**IVNS1ABP (Influenza virus NS1A-binding protein), Homo sapiens [Q9Y6Y0] (entries 1 to 256 of 512)**

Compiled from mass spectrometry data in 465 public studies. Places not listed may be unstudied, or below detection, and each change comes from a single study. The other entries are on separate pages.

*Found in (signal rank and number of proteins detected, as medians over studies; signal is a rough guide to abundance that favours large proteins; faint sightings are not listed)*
anterior lens capsule [rank 670 of 5500 (1 study)]
K029A cells [rank 810 of 6600 (1 study)]
ovarian clear cell carcinoma cells [rank 980 of 6100 (1 study)]
amnion [rank 740 of 2100 (1 study)]
D283 Med cells [rank 1600 of 9600 (1 study)]
embryoid bodies [rank 1600 of 7200 (1 study)]
articular chondrocytes [rank 1700 of 7200 (1 study)]
BT12 cells [rank 990 of 2400 (1 study)]
MNT-1 cells [rank 1600 of 5800 (2 studies, 1300 to 1800)]
NB1 cells [rank 1900 of 8300 (2 studies, 1300 to 2500)]
NALM-6 cells [rank 1900 of 8100 (1 study)]
OPM-2 cells [rank 2100 of 8100 (1 study)]
RMG-1 cells [rank 1200 of 2500 (1 study)]
kidney tubular epithelial cells [rank 2300 of 9200 (1 study)]
OV81.2 cells [rank 2000 of 7200 (1 study)]
IGROV1 cells [rank 1800 of 5200 (1 study)]
lymphoma cell lines [rank 2400 of 9100 (1 study)]
glioblastoma cells [rank 2200 of 7200 (3 studies, 1700 to 4800)]
GP2d cells [rank 2000 of 6200 (1 study)]
trophectoderm-like cells [rank 2400 of 8600 (1 study)]
H9 embryonic stem cells [rank 1700 of 4600 (1 study)]
T cells [rank 1800 of 4400 (3 studies, 840 to 2800)]
NT2-D1 cells [rank 1900 of 4800 (1 study)]
retinal pigment epithelium [rank 2300 of 7100 (1 study)]
ARPE-19 cells [rank 2200 of 6600 (2 studies, 2000 to 2500)]
induced pluripotent stem cells [rank 2400 of 7500 (16 studies, middle half 1600 to 3100)]
A673 cells [rank 2200 of 6300 (1 study)]
glioma stem cells [rank 2100 of 5300 (2 studies, 1900 to 2200)]
1321N1 cells [rank 3000 of 11000 (1 study)]
monocyte-derived macrophages [rank 2200 of 5700 (3 studies, 1900 to 2800)]
hESC-derived organoids [rank 2400 of 7200 (1 study)]
fibroblasts (Homo sapiens with Murine respirovirus) [rank 2500 of 7300 (1 study)]
iPSC-derived retinal pigment epithelium [rank 2500 of 7600 (1 study)]
head and neck squamous cell carcinoma tumor [rank 2800 of 9200 (1 study)]
placenta barrier model [rank 2500 of 7000 (1 study)]
KURAMOCHI cells [rank 2100 of 5100 (1 study)]
RKO cells [rank 2300 of 5900 (7 studies, 1600 to 3300)]
medulloblastoma tumor [rank 2800 of 8300 (1 study)]
embryonic stem cells [rank 2600 of 7200 (5 studies, 1300 to 4200)]
BeWo b30 cells [rank 1900 of 4000 (1 study)]
SK-MEL-239 cells [rank 2100 of 4700 (1 study)]
DU145 cells [rank 2400 of 6200 (2 studies, 2200 to 2600)]
MOLT-4 cells [rank 2300 of 5600 (2 studies, 1200 to 3400)]
SK-OV-3 cells [rank 2100 of 4900 (2 studies, 2000 to 2300)]
neural stem cells [rank 2800 of 8400 (2 studies, 2500 to 3200)]
A2780 cells [rank 2600 of 7300 (3 studies, 2600 to 3500)]
NCI-H292 cells [rank 2400 of 6000 (1 study)]
HCCLM3 cells [rank 2400 of 5800 (1 study)]
SKOV3-IP1 cells [rank 2500 of 6300 (1 study)]
iPSC-derived midbrain progenitor cells [rank 2600 of 6700 (1 study)]
OVSAHO cells [rank 2200 of 5000 (1 study)]
iPSC-derived microglia [rank 2600 of 6700 (2 studies, 1800 to 3400)]
LS180 cells [rank 3300 of 11000 (1 study)]
ES-2 cells [rank 2200 of 4800 (1 study)]
KM12SM cells [rank 2600 of 6700 (1 study)]
OCI-AML3 cells [rank 2300 of 5200 (2 studies, 1500 to 3100)]
interventricular septum [rank 2400 of 5400 (1 study)]
EGI-1 cells [rank 2500 of 5800 (1 study)]
CD8+ CAR-T cells [rank 2600 of 6400 (1 study)]
activated CD4+ T cells [rank 1900 of 3400 (1 study)]
cerebral organoids [rank 2800 of 7500 (3 studies, 560 to 3400)]
HPB-ALL cells [rank 1900 of 3200 (1 study)]
AML cells [rank 2700 of 6600 (1 study)]
DLD-1 cells [rank 3100 of 8900 (3 studies, 3000 to 3800)]
induced regulatory T cells [rank 2000 of 3500 (1 study)]
MM6 cells [rank 2600 of 5900 (1 study)]
MDA-MB-468 cells [rank 2700 of 6700 (3 studies, 2200 to 3300)]
HUVEC-CS cells [rank 2600 of 5900 (1 study)]
HT-1080 cells [rank 3100 of 8500 (2 studies, 2800 to 3400)]
HaCaT cells [rank 3100 of 8400 (3 studies, 2500 to 4800)]
Caki-2 cells [rank 2000 of 3300 (1 study)]
fibroblasts [rank 3000 of 7300 (3 studies, 2400 to 4900)]
MRC-5 cells [rank 2700 of 5900 (1 study)]
H441 cells [rank 3100 of 7700 (2 studies, 2500 to 3700)]
KM12C cells [rank 2900 of 6800 (1 study)]
neural progenitor cells [rank 2800 of 6500 (4 studies, 1500 to 3700)]
iPSC-derived cardiomyocyte differentiation culture [rank 2300 of 4400 (1 study)]
LM3 cells [rank 2500 of 5300 (1 study)]
tumor [rank 2800 of 6200 (1 study)]
lung tumor [rank 2900 of 6800 (2 studies, 2400 to 3400)]
SK-HEP-1 cells [rank 2100 of 3600 (1 study)]
SK-N-BE(2)-C cells [rank 2400 of 4700 (1 study)]
U-87 MG cells [rank 3100 of 7900 (2 studies, 2000 to 4200)]
JHOC-5 cells [rank 2900 of 6900 (2 studies, 2200 to 3600)]
colorectal tumor [rank 3500 of 10000 (1 study)]
HFFF2 cells (Homo sapiens with Human betaherpesvirus 5) [rank 2900 of 6800 (1 study)]
sperm [rank 2900 of 6800 (2 studies, 2600 to 3300)]
Merkel cell carcinoma xenograft tumor (Homo sapiens with Mus musculus) [rank 3700 of 11000 (1 study)]
cancer cell lines [rank 3100 of 7300 (1 study)]
SNU-C5 cells [rank 3200 of 8000 (1 study)]
bone marrow mesenchymal stem cells [rank 3000 of 7100 (1 study)]
SH-SY5Y cells [rank 3100 of 7500 (11 studies, middle half 2500 to 3700)]
SNU-C5 cells (Homo sapiens with Escherichia coli) [rank 3400 of 9100 (1 study)]
NB4 cells [rank 2200 of 3800 (1 study)]
jejunal enteroids [rank 3000 of 6700 (1 study)]
renal proximal tubular epithelial cells (Homo sapiens with BK polyomavirus) [rank 3200 of 7500 (1 study)]
mesenchymal stem cells [rank 3200 of 7500 (1 study)]
MOLT-16 cells [rank 2100 of 3400 (1 study)]
SK-N-BE(2) cells [rank 3000 of 6600 (2 studies)]
NIH:OVCAR-3 cells [rank 2600 of 4900 (1 study)]
low-density neutrophils [rank 2100 of 3100 (1 study)]
OCI-AML2 cells [rank 2500 of 4400 (1 study)]
LP-1 cells [rank 3400 of 8100 (1 study)]
soleus muscle [rank 2800 of 5800 (1 study)]
lentoid bodies [rank 3500 of 8700 (1 study)]
QBI-293 cells [rank 3100 of 7000 (1 study)]
HT-29 cells [rank 3400 of 8300 (4 studies, 1500 to 4300)]
SK-MEL-28 cells [rank 3900 of 11000 (1 study)]
renal proximal tubular epithelial cells [rank 3300 of 7500 (1 study)]
colon organoids [rank 3300 of 7500 (1 study)]
LOUCY cells [rank 2300 of 3600 (1 study)]
THP-1 macrophages [rank 2900 of 5900 (2 studies, 2900 to 3000)]
Huh7 cells [rank 3400 of 8200 (5 studies, 1900 to 4700)]
lung adenocarcinoma cells [rank 3200 of 7100 (2 studies, 1900 to 4500)]
TT cells [rank 3400 of 8100 (1 study)]
SK-MEL-2 cells [rank 3100 of 6600 (1 study)]
HFFF-TERT fibroblasts (Homo sapiens with human cytomegalovirus) [rank 3300 of 7300 (1 study)]
prostate cancer cells [rank 3800 of 9600 (1 study)]
KM12 cells [rank 2800 of 5500 (2 studies, 2300 to 3400)]
PEER cells [rank 2200 of 3400 (1 study)]
NCI-H660 cells [rank 3700 of 9500 (1 study)]
SUM159PT cells [rank 3100 of 6400 (3 studies, 2900 to 3100)]
prostate cancer organoids [rank 3300 of 7100 (1 study)]
CCRF-CEM cells [rank 2300 of 3600 (1 study)]
Jurkat cells [rank 3200 of 6800 (11 studies, middle half 2400 to 3500)]
HEK293 Flp-In cells [rank 3600 of 8400 (1 study)]
enteroids [rank 3100 of 6300 (1 study)]
BT-549 cells [rank 3300 of 7200 (2 studies, 2800 to 3800)]
pleura [rank 2900 of 5500 (1 study)]
A549 cells [rank 3400 of 7300 (15 studies, middle half 2600 to 3900)]
medulloblastoma [rank 3400 of 7700 (2 studies, 2700 to 4200)]
SKM-1 cells [rank 3000 of 6000 (1 study)]
THP-1 macrophages (Homo sapiens with Vaccinia virus) [rank 3300 of 7200 (1 study)]
U-937 cells [rank 3200 of 6500 (2 studies, 2700 to 3700)]
iPSC-derived cardiomyocytes [rank 3200 of 6400 (4 studies, 1800 to 4000)]
blood neutrophils [rank 2600 of 4400 (4 studies, 2300 to 2800)]
KCNR cells [rank 3700 of 8700 (1 study)]
GSC456 glioblastoma stem cells [rank 3300 of 7000 (1 study)]
organotypic epidermis [rank 3300 of 6700 (1 study)]
HPAF-II cells [rank 2800 of 4900 (1 study)]
MIA PaCa-2 cells [rank 2900 of 5000 (2 studies, 2600 to 3100)]
MCF-7 cells [rank 3300 of 6700 (16 studies, middle half 2900 to 3800)]
PANC-1 cells [rank 3600 of 7800 (1 study)]
keratinocytes [rank 2600 of 4200 (1 study)]
T-ALL cells [rank 2800 of 4800 (2 studies, 1500 to 4100)]
iPSC-derived dopaminergic neurons [rank 3800 of 8800 (1 study)]
AsPC-1 cells [rank 3000 of 5300 (2 studies, 2200 to 3700)]
iPS cells [rank 3400 of 7100 (2 studies, 2600 to 4300)]
Flp-In 293 cells [rank 3600 of 7700 (1 study)]
Calu-3 cells (Homo sapiens with Severe acute respiratory syndrome coronavirus 2) [rank 3600 of 7500 (2 studies, 2700 to 4500)]
BE(2)-C cells [rank 3600 of 7400 (1 study)]
MAST109 cells [rank 3900 of 8700 (1 study)]
HEK293T cells [rank 3600 of 7500 (14 studies, middle half 2900 to 4400)]
HAP1 cells [rank 3500 of 7100 (10 studies, middle half 3200 to 3900)]
A549-hACE2 cells (Homo sapiens with Severe acute respiratory syndrome coronavirus 2) [rank 3400 of 6700 (1 study)]
granulosa cells [rank 3100 of 5700 (1 study)]
induced neurons [rank 3800 of 8100 (2 studies, 3200 to 4300)]
cultured breast cell line [rank 3500 of 6900 (1 study)]
HaCaT cells (Homo sapiens with Human alphaherpesvirus 1) [rank 3200 of 5800 (1 study)]
SK-N-BE(2) cells (Homo sapiens with Human alphaherpesvirus 3) [rank 3100 of 5600 (1 study)]
MOLM-13 cells [rank 3400 of 6600 (2 studies, 2200 to 4600)]
K562 cells [rank 3500 of 7000 (10 studies, middle half 2700 to 4000)]
A375 cells [rank 3800 of 8000 (4 studies, 3600 to 4500)]
HFFF2 cells [rank 3500 of 6700 (1 study)]
LM2 cells [rank 3700 of 7400 (1 study)]
22Rv1 cells [rank 3500 of 6700 (3 studies, 3400 to 4200)]
hTERT RPE-1 cells [rank 3800 of 7800 (2 studies, 3400 to 4200)]
OVCAR-3 cells [rank 4000 of 8700 (2 studies, 3900 to 4100)]
OECM-1 cells [rank 3500 of 6700 (1 study)]
CD4+ T cells [rank 3800 of 7700 (2 studies, 2700 to 4900)]
iPSC-derived macrophages [rank 3200 of 5300 (3 studies, 1500 to 5100)]
giant cell tumor of bone cells [rank 3600 of 7000 (1 study)]
SIG-M5 cells [rank 3300 of 5800 (1 study)]
neutrophils [rank 2800 of 4100 (2 studies, 2200 to 3400)]
A549-hACE2 cells [rank 3600 of 6700 (1 study)]
MRC-5 cells (Homo sapiens with Simian adenovirus Y25 with Severe acute respiratory syndrome coronavirus 2) [rank 3400 of 5900 (1 study)]
microglia [rank 3700 of 7200 (1 study)]
HCT116 cells [rank 3700 of 7200 (13 studies, middle half 3300 to 4300)]
HFFF-TERT fibroblasts (Homo sapiens with Human betaherpesvirus 5) [rank 3900 of 7800 (1 study)]
telencephalic organoids [rank 3400 of 5900 (1 study)]
A549 cells (Homo sapiens with Influenza B virus) [rank 3200 of 5300 (1 study)]
SNU-423 cells [rank 3600 of 6600 (1 study)]
HK-2 cells (Homo sapiens with Severe acute respiratory syndrome coronavirus 2) [rank 2900 of 4300 (1 study)]
cortical organoids [rank 3500 of 6100 (1 study)]
SCaBER cells [rank 3300 of 5400 (1 study)]
colon [rank 3400 of 5800 (2 studies, 3200 to 3600)]
HMC3 cells [rank 4000 of 8200 (1 study)]
AGS cells [rank 3600 of 6400 (2 studies, 3000 to 4200)]
Ramos cells [rank 3000 of 4500 (1 study)]
osteosarcoma cells [rank 3800 of 7100 (1 study)]
Ewing sarcoma xenograft tumors (Homo sapiens with Mus musculus) [rank 3400 of 5600 (1 study)]
Ishikawa cells [rank 3700 of 6800 (1 study)]
A549 cells (Homo sapiens with Simian adenovirus Y25 with Severe acute respiratory syndrome coronavirus 2) [rank 3600 of 6400 (1 study)]
DKFZ-BT40 cells [rank 3400 of 5600 (1 study)]
SCC13 cells [rank 3000 of 4400 (1 study)]
LPS141 cells [rank 3700 of 6600 (1 study)]
SW480 cells [rank 4100 of 8200 (4 studies, 3100 to 5800)]
mammary epithelial and breast cancer cell lines [rank 3000 of 4300 (1 study)]
MCF7 and T47D cells [rank 3900 of 7400 (1 study)]
143B cells [rank 3100 of 4500 (1 study)]
THP-1 cells [rank 3200 of 5000 (4 studies, 2400 to 4100)]
Mast97 cells [rank 4300 of 8700 (1 study)]
HEK293 cells [rank 3900 of 7300 (17 studies, middle half 3000 to 4600)]
BT-474 cells [rank 4100 of 8000 (2 studies, 4000 to 4200)]
AC16 cells [rank 3700 of 6500 (2 studies, 3600 to 3800)]
Capan-2 cells [rank 3200 of 4900 (1 study)]
lung [rank 4600 of 9800 (2 studies, 3700 to 5500)]
NCI-H2030 cells [rank 3700 of 6200 (1 study)]
NCI-H1568 cells [rank 3900 of 7200 (1 study)]
CD34+ hematopoietic stem/progenitor cells [rank 3900 of 7000 (1 study)]
Mono-Mac-6 cells [rank 3600 of 6000 (1 study)]
memory T cells [rank 3500 of 5500 (1 study)]
NCI-H929 cells [rank 4400 of 8500 (1 study)]
SET-2 cells [rank 3600 of 5900 (1 study)]
kidney [rank 3800 of 6400 (1 study)]
SK-N-SH cells (Homo sapiens with Severe acute respiratory syndrome coronavirus 2) [rank 3200 of 4600 (1 study)]
T47D cells [rank 3800 of 6400 (2 studies, 3200 to 4400)]
iPSC-derived cardiac cells [rank 3900 of 6800 (1 study)]
A549-ACE2 cells (Homo sapiens with Severe acute respiratory syndrome coronavirus 2) [rank 3300 of 4800 (1 study)]
RS4;11 cells [rank 3600 of 5800 (1 study)]
fibroblasts (Homo sapiens with human cytomegalovirus) [rank 3900 of 6600 (1 study)]
RC-K8 cells [rank 4200 of 7800 (1 study)]
cultured cancer cells [rank 4400 of 8300 (1 study)]
melanoma [rank 4100 of 7400 (2 studies, 3500 to 4700)]
HEL92.1.7 cells [rank 3700 of 5800 (1 study)]
HCT-15 cells [rank 3500 of 5400 (1 study)]
LS1034 cells [rank 4300 of 7900 (1 study)]
umbilical vein endothelial cells [rank 3800 of 6300 (2 studies, 3400 to 4300)]
SEM cells [rank 4400 of 8100 (1 study)]
SaOS-2 cells [rank 4000 of 7000 (1 study)]
U2OS cells [rank 4200 of 7400 (9 studies, middle half 3400 to 5000)]
BJ-5ta cells [rank 3900 of 6400 (1 study)]
choroid plexus organoids [rank 3900 of 6300 (1 study)]
MelJuSo cells [rank 4000 of 6700 (1 study)]
H4 cells [rank 3500 of 5100 (1 study)]
brain endothelial cells [rank 4500 of 8500 (1 study)]
LNCaP cells [rank 4300 of 7600 (2 studies, 3700 to 4800)]
SW620 cells [rank 4000 of 6800 (3 studies, 4000 to 4200)]
OV231 cells [rank 4200 of 7200 (1 study)]
skin organoid epidermis [rank 4100 of 7100 (1 study)]
MM.1S cells [rank 4300 of 7600 (2 studies, 4100 to 4500)]
dermal fibroblasts [rank 3800 of 5700 (2 studies, 3700 to 3800)]
luminal progenitor cells [rank 3800 of 5800 (1 study)]
Caco-2 cells (Homo sapiens with Severe acute respiratory syndrome coronavirus 2) [rank 3600 of 5200 (1 study)]
double-positive cells [rank 3800 of 5800 (1 study)]
blastocyst [rank 3800 of 5800 (1 study)]
Panc 10.05 cells [rank 3700 of 5500 (1 study)]
iPSC-derived neuronal cells [rank 4400 of 7600 (1 study)]
A549 cells (Homo sapiens with Influenza A virus) [rank 4700 of 8800 (2 studies, 3900 to 5500)]
OE33 cells [rank 3700 of 5500 (1 study)]
iPSC-derived neurons [rank 4500 of 8100 (3 studies, 2500 to 5100)]
skin tumor [rank 4100 of 6500 (1 study)]
MV4-11 cells [rank 4600 of 8400 (2 studies, 4300 to 4900)]
A-498 cells [rank 4300 of 7400 (1 study)]
craniopharyngioma [rank 3700 of 5300 (1 study)]
OVCAR-8 cells [rank 4000 of 6000 (1 study)]